# BRN1 Condensin complex subunit 2 in Saccharomyces cerevisiae [P38170]

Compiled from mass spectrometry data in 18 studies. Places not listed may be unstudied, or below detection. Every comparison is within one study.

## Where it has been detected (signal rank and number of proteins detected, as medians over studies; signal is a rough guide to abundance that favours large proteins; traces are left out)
- cultured cells; #2500 of 3800 (10 studies, middle half 2300 to 2700)

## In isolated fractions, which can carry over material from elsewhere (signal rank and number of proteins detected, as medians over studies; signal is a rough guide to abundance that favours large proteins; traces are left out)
- cultured cells, chromatin; #500 of 4300 (2 studies, 440 to 560)
- cultured cells, nucleus; #810 of 3400 (1 study)

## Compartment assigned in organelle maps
- nucleus; yeast cells

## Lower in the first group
- nitrogen limitation (C/N 30) vs carbon limitation — Saccharomyces cerevisiae chemostat cultures at dilution rate 0.2 per hour — 1.6× (n=2)
- nitrogen limitation (C/N 50) vs carbon limitation — Saccharomyces cerevisiae chemostat cultures at dilution rate 0.2 per hour — 1.6× (n=2)
- nitrogen limitation (C/N 115) vs carbon limitation — Saccharomyces cerevisiae chemostat cultures at dilution rate 0.2 per hour — 1.8× (n=2)
- Zeocin vs untreated, in wild-type cells — chromatin fraction of alpha-factor G1-arrested Saccharomyces cerevisiae cells — 2.5× (n=3)

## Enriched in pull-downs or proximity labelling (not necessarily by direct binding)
- GFP-Sgt1 pull-down vs GFP alone, at 30 °C — anti-GFP pull-downs from Saccharomyces cerevisiae cells expressing GFP or GFP-Sgt1 — 2.2× (n=4)
- Sgo1-6His-3Flag pull-down vs untagged control — affinity purifications of Sgo1-6His-3Flag from Saccharomyces cerevisiae cells arrested in benomyl vs affinity purifications from Saccharomyces cerevisiae cells arrested in benomyl — quantified only in wild-type Sgo1 (n=3)
- Sgo1-FLAG pull-down vs untagged control — anti-FLAG pull-downs of Sgo1-6His-3FLAG from benomyl-arrested Saccharomyces cerevisiae cells vs anti-FLAG pull-downs of untagged Sgo1 from benomyl-arrested Saccharomyces cerevisiae cells — 13× (n=5)

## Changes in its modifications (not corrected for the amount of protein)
- T682 phosphorylation (P38170): 8 days of starvation vs exponential growth, both untreated — Saccharomyces cerevisiae cells grown in SD medium — 2.1× lower (n=3)